Title: Proteome of cultured human subcutaneous adipose progenitor cells and derived adipocytes [1-275 of 6058]

Progenitor cells carrying the surface marker CD55 were isolated from human abdominal subcutaneous white adipose tissue. Some were immortalized by inserting the telomerase reverse transcriptase gene (TERT) into the AAVS1 safe-harbour locus, which prevents replicative senescence. Wild-type and immortalized cells were grown as monolayers or 3D spheroids, either undifferentiated or differentiated into adipocytes, and all of these conditions are pooled here.

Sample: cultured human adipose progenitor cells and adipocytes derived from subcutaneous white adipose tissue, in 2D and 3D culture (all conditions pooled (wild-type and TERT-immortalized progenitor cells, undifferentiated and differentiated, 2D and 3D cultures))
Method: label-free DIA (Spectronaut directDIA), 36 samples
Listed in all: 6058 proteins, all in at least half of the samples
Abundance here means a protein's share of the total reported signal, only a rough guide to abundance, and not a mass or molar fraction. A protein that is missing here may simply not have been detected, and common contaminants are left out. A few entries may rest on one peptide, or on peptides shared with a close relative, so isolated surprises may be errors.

1. Fatty acid-binding protein, adipocyte (FABP4) [P15090] | 4.6%
2. Vimentin (VIM) [P08670] | 3.6%
3. Actin, cytoplasmic 1 (ACTB/ACTG1) [P60709] | 1.9%
4. Caveolin-1 (CAV1) [Q03135] | 1.6%
5. Desmin (DES) [P17661] | 1.6%, detected in 34 of 36
6. Galectin-1 (LGALS1) [P09382] | 1.3%
7. Histone H2B type 1-J (H2BC11) [P06899] | 1.3%
8. Glycerol-3-phosphate dehydrogenase [NAD(+)], cytoplasmic (GPD1) [P21695] | 1.2%
9. Histone H2A type 2-A (H2AC18) [Q6FI13] | 1.1%
10. Elongation factor 1-alpha 1 (EEF1A1) [P68104] | 0.99%
11. Histone H4 (H4C1) [P62805] | 0.87%
12. Peroxiredoxin-6 (PRDX6) [P30041] | 0.81%
13. Fatty acid synthase (FASN) [P49327] | 0.77%
14. All-trans-retinol dehydrogenase [NAD(+)] ADH1B (ADH1B) [P00325] | 0.74%
15. Hydroxyacyl-coenzyme A dehydrogenase, mitochondrial (HADH) [Q16836] | 0.72%
16. Peptidyl-prolyl cis-trans isomerase B (PPIB) [P23284] | 0.7%
17. ATP synthase F(1) complex subunit beta, mitochondrial (ATP5F1B) [P06576] | 0.7%
18. Fatty acid-binding protein 5 (FABP5) [Q01469] | 0.68%
19. Isoform of Q96Q06, Perilipin-4 (PLIN4) [A0A0J9YXN7] | 0.65%
20. L-lactate dehydrogenase A chain (LDHA) [P00338] | 0.64%
21. Alpha-enolase (ENO1) [P06733] | 0.64%
22. Endoplasmin (HSP90B1) [P14625] | 0.64%
23. Annexin A5 (ANXA5) [P08758] | 0.6%
24. 2,4-dienoyl-CoA reductase [(3E)-enoyl-CoA-producing], mitochondrial (DECR1) [Q16698] | 0.59%
25. Caveolae-associated protein 1 (CAVIN1) [Q6NZI2] | 0.55%
26. Amine oxidase [copper-containing] 3 (AOC3) [Q16853] | 0.54%
27. Heat shock cognate 71 kDa protein (HSPA8) [P11142] | 0.52%
28. Fructose-bisphosphate aldolase A (ALDOA) [P04075] | 0.51%
29. Transketolase (TKT) [P29401] | 0.49%
30. ATP synthase F(1) complex subunit alpha, mitochondrial (ATP5F1A) [P25705] | 0.49%
31. Isocitrate dehydrogenase [NADP] cytoplasmic (IDH1) [O75874] | 0.47%
32. Calreticulin (CALR) [P27797] | 0.47%
33. Actin, aortic smooth muscle (ACTA2) [P62736] | 0.45%
34. Protein disulfide-isomerase (P4HB) [P07237] | 0.43%
35. Protein disulfide-isomerase A3 (PDIA3) [P30101] | 0.43%
36. Annexin A2 (ANXA2) [P07355] | 0.42%
37. Long-chain-fatty-acid--CoA ligase 1 (ACSL1) [P33121] | 0.42%
38. Malate dehydrogenase, mitochondrial (MDH2) [P40926] | 0.42%
39. 10 kDa heat shock protein, mitochondrial (HSPE1) [P61604] | 0.41%
40. Perilipin-1 (PLIN1) [O60240] | 0.4%
41. Acyl-CoA-binding protein (DBI) [P07108] | 0.4%
42. Glyceraldehyde-3-phosphate dehydrogenase (GAPDH) [P04406] | 0.37%
43. Triosephosphate isomerase (TPI1) [P60174] | 0.37%
44. Reticulocalbin-1 (RCN1) [Q15293] | 0.36%
45. Peptidyl-prolyl cis-trans isomerase A (PPIA) [P62937] | 0.36%
46. Aldo-keto reductase family 1 member C1 (AKR1C1) [Q04828] | 0.35%
47. Reticulon-3 (RTN3) [O95197] | 0.34%
48. Heat shock protein HSP 90-beta (HSP90AB1) [P08238] | 0.34%
49. NADH-cytochrome b5 reductase 3 (CYB5R3) [P00387] | 0.33%
50. Collagen alpha-3(VI) chain (COL6A3) [P12111] | 0.33%
51. 14-3-3 protein zeta/delta (YWHAZ) [P63104] | 0.33%
52. 6-phosphogluconate dehydrogenase, decarboxylating (PGD) [P52209] | 0.32%
53. Serpin H1 (SERPINH1) [P50454] | 0.3%
54. Cytochrome c oxidase subunit 4 isoform 1, mitochondrial (COX4I1) [P13073] | 0.3%
55. Alpha-2-macroglobulin receptor-associated protein (LRPAP1) [P30533] | 0.29%
56. L-lactate dehydrogenase B chain (LDHB) [P07195] | 0.28%
57. Annexin A6 (ANXA6) [P08133] | 0.28%
58. E3 ubiquitin-protein ligase TRIM69 (TRIM69) [Q86WT6] | 0.28%, detected in 33 of 36
59. Trifunctional enzyme subunit beta, mitochondrial (HADHB) [P55084] | 0.27%
60. Eukaryotic translation initiation factor 5A-1 (EIF5A) [P63241] | 0.27%
61. Endoplasmic reticulum chaperone BiP (HSPA5) [P11021] | 0.27%
62. 3-ketoacyl-CoA thiolase, mitochondrial (ACAA2) [P42765] | 0.26%
63. Heat shock 70 kDa protein 1A (HSPA1A/HSPA1B) [P0DMV8] | 0.25%
64. Tubulin beta-4B chain (TUBB4B) [P68371] | 0.25%
65. Thioredoxin-dependent peroxide reductase, mitochondrial (PRDX3) [P30048] | 0.25%
66. Prelamin-A/C (LMNA) [P02545] | 0.24%
67. Peroxiredoxin-1 (PRDX1) [Q06830] | 0.24%
68. Protein S100-A6 (S100A6) [P06703] | 0.23%
69. Very long-chain specific acyl-CoA dehydrogenase, mitochondrial (ACADVL) [P49748] | 0.23%
70. Stress-70 protein, mitochondrial (HSPA9) [P38646] | 0.22%
71. Small ribosomal subunit protein uS4 (RPS9) [P46781] | 0.22%
72. Ubiquitin-ribosomal protein eS31 fusion protein (RPS27A) [P62979] | 0.22%
73. ADP/ATP translocase 3 (SLC25A6) [P12236] | 0.22%
74. 14-3-3 protein epsilon (YWHAE) [P62258] | 0.22%
75. Aconitate hydratase, mitochondrial (ACO2) [Q99798] | 0.22%
76. Citrate synthase, mitochondrial (CS) [O75390] | 0.21%
77. Peptidyl-prolyl cis-trans isomerase F, mitochondrial (PPIF) [P30405] | 0.21%
78. ATP-citrate synthase (ACLY) [P53396] | 0.21%
79. Collagen alpha-1(VI) chain (COL6A1) [P12109] | 0.21%
80. Superoxide dismutase [Cu-Zn] (SOD1) [P00441] | 0.21%
81. Heterogeneous nuclear ribonucleoproteins A2/B1 (HNRNPA2B1) [P22626] | 0.21%
82. Glutamate dehydrogenase 1, mitochondrial (GLUD1) [P00367] | 0.21%
83. Tropomyosin alpha-4 chain (TPM4) [P67936] | 0.2%
84. Insulin, isoform 2 (INS-IGF2/INS) [F8WCM5] | 0.2%, detected in 33 of 36
85. Heat shock protein beta-6 (HSPB6) [O14558] | 0.2%
86. Trifunctional enzyme subunit alpha, mitochondrial (HADHA) [P40939] | 0.2%
87. Phosphoglycerate kinase 1 (PGK1) [P00558] | 0.2%
88. Protein S100-A11 (S100A11) [P31949] | 0.19%
89. Epoxide hydrolase 1 (EPHX1) [P07099] | 0.18%
90. Delta(3,5)-Delta(2,4)-dienoyl-CoA isomerase, mitochondrial (ECH1) [Q13011] | 0.18%
91. Adipocyte plasma membrane-associated protein (APMAP) [Q9HDC9] | 0.18%
92. Acyl-coenzyme A thioesterase 1 (ACOT1) [Q86TX2] | 0.18%
93. Dihydrolipoyllysine-residue acetyltransferase component of pyruvate dehydrogenase complex, mitochondrial (DLAT) [P10515] | 0.17%
94. Dihydrolipoyl dehydrogenase, mitochondrial (DLD) [P09622] | 0.17%
95. Very-long-chain enoyl-CoA reductase (TECR) [Q9NZ01] | 0.17%
96. Small ribosomal subunit protein eS10 (RPS10) [P46783] | 0.17%
97. Histone H1.4 (H1-4) [P10412] | 0.17%
98. Heat shock protein beta-1 (HSPB1) [P04792] | 0.16%
99. Calumenin (CALU) [O43852] | 0.16%
100. Protein S100-A10 (S100A10) [P60903] | 0.16%
101. Enoyl-CoA hydratase, mitochondrial (ECHS1) [P30084] | 0.16%
102. Hormone-sensitive lipase (LIPE) [Q05469] | 0.16%
103. Catalase (CAT) [P04040] | 0.16%
104. Fumarate hydratase, mitochondrial (FH) [P07954] | 0.16%
105. Reticulon-4 (RTN4) [Q9NQC3] | 0.16%
106. Large ribosomal subunit protein eL6 (RPL6) [Q02878] | 0.15%
107. NADP-dependent malic enzyme (ME1) [P48163] | 0.15%
108. 60 kDa heat shock protein, mitochondrial (HSPD1) [P10809] | 0.15%
109. Heat shock protein HSP 90-alpha (HSP90AA1) [P07900] | 0.15%
110. F-actin-capping protein subunit alpha-1 (CAPZA1) [P52907] | 0.15%
111. Thioredoxin (TXN) [P10599] | 0.14%
112. Tricarboxylate transport protein, mitochondrial (SLC25A1) [P53007] | 0.14%
113. Nucleoside diphosphate kinase B (NME2) [P22392] | 0.14%
114. Calmodulin-1 (CALM1/CALM2/CALM3) [P0DP23] | 0.14%
115. Neprilysin (MME) [P08473] | 0.14%
116. Tubulin alpha-1B chain (TUBA1B) [P68363] | 0.13%
117. Thioredoxin domain-containing protein 5 (TXNDC5) [Q8NBS9] | 0.13%
118. Cytochrome c oxidase subunit 7A2, mitochondrial (COX7A2) [P14406] | 0.13%
119. GTP:AMP phosphotransferase AK3, mitochondrial (AK3) [Q9UIJ7] | 0.13%
120. Electron transfer flavoprotein subunit alpha, mitochondrial (ETFA) [P13804] | 0.13%
121. Non-selective voltage-gated ion channel VDAC2 (VDAC2) [P45880] | 0.13%
122. B-cell receptor-associated protein 31 (BCAP31) [P51572] | 0.13%
123. GTP-binding nuclear protein Ran (RAN) [P62826] | 0.13%
124. Aldehyde dehydrogenase, mitochondrial (ALDH2) [P05091] | 0.13%
125. Neutral alpha-glucosidase AB (GANAB) [Q14697] | 0.13%
126. Ras-related protein Rap-1b (RAP1B) [P61224] | 0.13%
127. Peroxiredoxin-like 2A (PRXL2A) [Q9BRX8] | 0.13%
128. Phosphoserine aminotransferase (PSAT1) [Q9Y617] | 0.13%
129. Transaldolase (TALDO1) [P37837] | 0.13%
130. Profilin-1 (PFN1) [P07737] | 0.12%
131. NADPH--cytochrome P450 reductase (POR) [P16435] | 0.12%
132. Aldo-keto reductase family 1 member C2 (AKR1C2) [P52895] | 0.12%
133. Cytoskeleton-associated protein 4 (CKAP4) [Q07065] | 0.12%
134. Large ribosomal subunit protein P2 (RPLP2) [P05387] | 0.12%
135. Phosphoglycerate mutase 1 (PGAM1) [P18669] | 0.12%
136. Phosphoglucomutase-1 (PGM1) [P36871] | 0.12%
137. Small COPII coat GTPase SAR1B (SAR1B) [Q9Y6B6] | 0.12%
138. Alpha-crystallin B chain (CRYAB) [P02511] | 0.11%
139. Integrin beta-1 (ITGB1) [P05556] | 0.11%
140. Stress-induced-phosphoprotein 1 (STIP1) [P31948] | 0.11%
141. Flavin reductase (NADPH) (BLVRB) [P30043] | 0.11%
142. EH domain-containing protein 2 (EHD2) [Q9NZN4] | 0.11%
143. Large ribosomal subunit protein uL1 (RPL10A) [P62906] | 0.11%
144. Cytochrome c oxidase subunit 6C (COX6C) [P09669] | 0.11%
145. Non-selective voltage-gated ion channel VDAC1 (VDAC1) [P21796] | 0.11%
146. Malate dehydrogenase, cytoplasmic (MDH1) [P40925] | 0.11%
147. Protein S100-A4 (S100A4) [P26447] | 0.11%
148. Small ribosomal subunit protein uS10 (RPS20) [P60866] | 0.11%
149. Nicotinamide phosphoribosyltransferase (NAMPT) [P43490] | 0.11%
150. 1,4-alpha-glucan-branching enzyme (GBE1) [Q04446] | 0.11%
151. Elongation factor 2 (EEF2) [P13639] | 0.1%
152. Caveolae-associated protein 3 (CAVIN3) [Q969G5] | 0.1%
153. Adenylate kinase 2, mitochondrial (AK2) [P54819] | 0.1%
154. Electron transfer flavoprotein subunit beta (ETFB) [P38117] | 0.1%
155. Peroxisomal multifunctional enzyme type 2 (HSD17B4) [P51659] | 0.1%
156. Tubulin beta chain (TUBB) [P07437] | 0.1%
157. Dolichyl-diphosphooligosaccharide--protein glycosyltransferase subunit 1 (RPN1) [P04843] | 0.1%
158. Basigin (BSG) [P35613] | 0.098%
159. Fibrillin-1 (FBN1) [P35555] | 0.098%
160. Elongation factor Tu, mitochondrial (TUFM) [P49411] | 0.097%
161. Glutamine amidotransferase-like class 1 domain-containing protein 3, mitochondrial (GATD3) [P0DPI2] | 0.097%
162. Isoform of P49753, Acyl-coenzyme A thioesterase 2, mitochondrial (ACOT2) [A0A087X0W7] | 0.097%
163. Rab5 GDP/GTP exchange factor (RABGEF1) [Q9UJ41] | 0.095%
164. Annexin A1 (ANXA1) [P04083] | 0.095%
165. Small ribosomal subunit protein eS1 (RPS3A) [P61247] | 0.095%
166. Stearoyl-CoA desaturase (SCD) [O00767] | 0.094%
167. Acid ceramidase (ASAH1) [Q13510] | 0.094%
168. Aldo-keto reductase family 1 member C3 (AKR1C3) [P42330] | 0.091%
169. Patatin-like phospholipase domain-containing protein 2 (PNPLA2) [Q96AD5] | 0.091%
170. Small ribosomal subunit protein eS7 (RPS7) [P62081] | 0.091%
171. Medium-chain specific acyl-CoA dehydrogenase, mitochondrial (ACADM) [P11310] | 0.089%
172. Myosin-9 (MYH9) [P35579] | 0.089%
173. Pyruvate carboxylase, mitochondrial (PC) [P11498] | 0.088%
174. T-complex protein 1 subunit eta (CCT7) [Q99832] | 0.088%
175. Histone H3.2 (H3C15) [Q71DI3] | 0.088%
176. Parkinson disease protein 7 (PARK7) [Q99497] | 0.088%
177. Cystatin-B (CSTB) [P04080] | 0.087%
178. Transmembrane emp24 domain-containing protein 10 (TMED10) [P49755] | 0.087%
179. Peroxiredoxin-2 (PRDX2) [P32119] | 0.086%
180. Clathrin heavy chain 1 (CLTC) [Q00610] | 0.086%
181. NADH dehydrogenase [ubiquinone] 1 beta subcomplex subunit 10 (NDUFB10) [O96000] | 0.086%
182. 4-trimethylaminobutyraldehyde dehydrogenase (ALDH9A1) [P49189] | 0.086%
183. Heterogeneous nuclear ribonucleoprotein D0 (HNRNPD) [Q14103] | 0.085%
184. Collagen alpha-2(VI) chain (COL6A2) [P12110] | 0.084%
185. Heterogeneous nuclear ribonucleoprotein H (HNRNPH1) [P31943] | 0.084%
186. Elongation factor 1-delta (EEF1D) [P29692] | 0.083%
187. Transitional endoplasmic reticulum ATPase (VCP) [P55072] | 0.083%
188. Cofilin-1 (CFL1) [P23528] | 0.082%
189. Cathepsin B (CTSB) [P07858] | 0.082%
190. Solute carrier family 25 member 3 (SLC25A3) [Q00325] | 0.082%
191. T-complex protein 1 subunit theta (CCT8) [P50990] | 0.081%
192. Large ribosomal subunit protein uL11 (RPL12) [P30050] | 0.08%
193. Translocon-associated protein subunit delta (SSR4) [P51571] | 0.08%
194. Sterol-4-alpha-carboxylate 3-dehydrogenase, decarboxylating (NSDHL) [Q15738] | 0.079%
195. Platelet glycoprotein 4 (CD36) [P16671] | 0.079%
196. Membrane-associated progesterone receptor component 1 (PGRMC1) [O00264] | 0.078%
197. Heterogeneous nuclear ribonucleoprotein U (HNRNPU) [Q00839] | 0.076%
198. Cytochrome c oxidase subunit 5A, mitochondrial (COX5A) [P20674] | 0.076%
199. Dihydrolipoyllysine-residue succinyltransferase component of 2-oxoglutarate dehydrogenase complex, mitochondrial (DLST) [P36957] | 0.076%
200. Peroxiredoxin-4 (PRDX4) [Q13162] | 0.076%
201. Tubulin beta-8 chain (TUBB8) [Q3ZCM7] | 0.076%
202. Small ribosomal subunit protein eS27 (RPS27) [P42677] | 0.075%
203. Large ribosomal subunit protein eL20 (RPL18A) [Q02543] | 0.075%
204. Macrophage migration inhibitory factor (MIF) [P14174] | 0.074%
205. Small ribosomal subunit protein eS21 (RPS21) [P63220] | 0.074%
206. Nucleoside diphosphate kinase A (NME1) [P15531] | 0.074%
207. Vinculin (VCL) [P18206] | 0.073%
208. Carbonyl reductase [NADPH] 1 (CBR1) [P16152] | 0.073%
209. Succinate dehydrogenase [ubiquinone] flavoprotein subunit, mitochondrial (SDHA) [P31040] | 0.073%
210. Nicotinamide N-methyltransferase (NNMT) [P40261] | 0.073%
211. Galectin-3 (LGALS3) [P17931] | 0.071%
212. Translocator protein (TSPO) [P30536] | 0.07%
213. ATP synthase peripheral stalk subunit d, mitochondrial (ATP5PD) [O75947] | 0.07%
214. Short-chain specific acyl-CoA dehydrogenase, mitochondrial (ACADS) [P16219] | 0.07%
215. Small ribosomal subunit protein uS13 (RPS18) [P62269] | 0.07%
216. High mobility group protein B1 (HMGB1) [P09429] | 0.07%
217. Leucine-rich repeat-containing protein 59 (LRRC59) [Q96AG4] | 0.069%
218. Large ribosomal subunit protein uL2 (RPL8) [P62917] | 0.068%
219. Putative histone H2B type 2-C (H2BC20P/H2BC19P) [Q6DN03] | 0.068%, detected in 34 of 36
220. Phosphatidylethanolamine-binding protein 1 (PEBP1) [P30086] | 0.067%
221. Glucose-6-phosphate 1-dehydrogenase (G6PD) [P11413] | 0.067%
222. Radixin (RDX) [P35241] | 0.067%
223. Ribosomal protein eS27-like (RPS27L) [Q71UM5] | 0.066%
224. EH domain-containing protein 1 (EHD1) [Q9H4M9] | 0.066%
225. 2-oxoglutarate dehydrogenase complex component E1 (OGDH) [Q02218] | 0.066%
226. Very-long-chain (3R)-3-hydroxyacyl-CoA dehydratase 2 (HACD2) [Q6Y1H2] | 0.065%
227. Prenylcysteine oxidase 1 (PCYOX1) [Q9UHG3] | 0.065%
228. Cytochrome c oxidase subunit 6B1 (COX6B1) [P14854] | 0.065%
229. Phosphoenolpyruvate carboxykinase, cytosolic [GTP] (PCK1) [P35558] | 0.065%
230. Translationally-controlled tumor protein (TPT1) [P13693] | 0.064%
231. Dual specificity tyrosine-phosphorylation-regulated kinase 4 (DYRK4) [Q9NR20] | 0.064%, detected in 35 of 36
232. Large ribosomal subunit protein uL24 (RPL26) [P61254] | 0.063%
233. Thy-1 membrane glycoprotein (THY1) [P04216] | 0.063%
234. Cytosolic 10-formyltetrahydrofolate dehydrogenase (ALDH1L1) [O75891] | 0.063%
235. Alpha-actinin-1 (ACTN1) [P12814] | 0.063%
236. ADP-ribosylation factor 1 (ARF1) [P84077] | 0.063%
237. Phosphoglucomutase-like protein 5 (PGM5) [Q15124] | 0.062%
238. Apolipoprotein E (APOE) [P02649] | 0.062%
239. Pyruvate kinase PKM (PKM) [P14618] | 0.062%
240. Adipogenesis regulatory factor (ADIRF) [Q15847] | 0.062%
241. Sterol carrier protein 2 (SCP2) [P22307] | 0.062%
242. Nucleophosmin (NPM1) [P06748] | 0.062%
243. Large ribosomal subunit protein eL21 (RPL21) [P46778] | 0.061%
244. Cytochrome c oxidase subunit 2 (MT-CO2) [P00403] | 0.061%
245. Cytochrome b5 type B (CYB5B) [O43169] | 0.061%
246. Hydroxyacylglutathione hydrolase, mitochondrial (HAGH) [Q16775] | 0.061%
247. Prohibitin 1 (PHB1) [P35232] | 0.061%
248. Spectrin alpha chain, non-erythrocytic 1 (SPTAN1) [Q13813] | 0.061%
249. Basement membrane-specific heparan sulfate proteoglycan core protein (HSPG2) [P98160] | 0.06%
250. tRNA N6-adenosine threonylcarbamoyltransferase (OSGEP) [Q9NPF4] | 0.06%, detected in 35 of 36
251. Adenylate kinase isoenzyme 1 (AK1) [P00568] | 0.06%
252. Cytochrome b-c1 complex subunit 8 (UQCRQ) [O14949] | 0.06%
253. C-1-tetrahydrofolate synthase, cytoplasmic (MTHFD1) [P11586] | 0.06%
254. Pterin-4-alpha-carbinolamine dehydratase (PCBD1) [P61457] | 0.059%
255. ATP synthase peripheral stalk subunit OSCP, mitochondrial (ATP5PO) [P48047] | 0.059%
256. Protein ERGIC-53 (LMAN1) [P49257] | 0.059%
257. Pyruvate dehydrogenase E1 component subunit alpha, somatic form, mitochondrial (PDHA1) [P08559] | 0.059%
258. Large ribosomal subunit protein uL15 (RPL27A) [P46776] | 0.058%
259. Glucose-6-phosphate isomerase (GPI) [P06744] | 0.058%
260. Heme-binding protein 2 (HEBP2) [Q9Y5Z4] | 0.057%
261. Methanethiol oxidase (SELENBP1) [Q13228] | 0.057%
262. Ras/Rap GTPase-activating protein SynGAP (SYNGAP1) [Q96PV0] | 0.057%
263. Large ribosomal subunit protein uL22 (RPL17) [P18621] | 0.056%
264. Glutathione S-transferase P (GSTP1) [P09211] | 0.056%
265. Protein disulfide-isomerase A4 (PDIA4) [P13667] | 0.056%
266. Lanosterol synthase (LSS) [P48449] | 0.055%
267. Large ribosomal subunit protein uL23 (RPL23A) [P62750] | 0.055%
268. Small ribosomal subunit protein eS4, Y isoform 1 (RPS4Y1) [P22090] | 0.055%
269. Nucleolin (NCL) [P19338] | 0.054%
270. Glutathione peroxidase 1 (GPX1) [P07203] | 0.054%
271. T-complex protein 1 subunit beta (CCT2) [P78371] | 0.054%
272. Long-chain-fatty-acid--CoA ligase 4 (ACSL4) [O60488] | 0.054%
273. Large ribosomal subunit protein uL30 (RPL7) [P18124] | 0.053%
274. Cytosol aminopeptidase (LAP3) [P28838] | 0.053%
275. Dihydropyrimidinase-related protein 2 (DPYSL2) [Q16555] | 0.053%

Fatty acid-binding protein 4 heads the list, and other markers of mature fat cells rank high: glycerol-3-phosphate dehydrogenase, fatty acid synthase, perilipins 1 and 4, ACSL1 and AOC3. Mesenchymal and caveolar proteins such as vimentin, caveolin-1, cavin-1, desmin and collagen VI are also abundant. This reflects the mix of undifferentiated progenitors and differentiated adipocytes in the pooled cultures.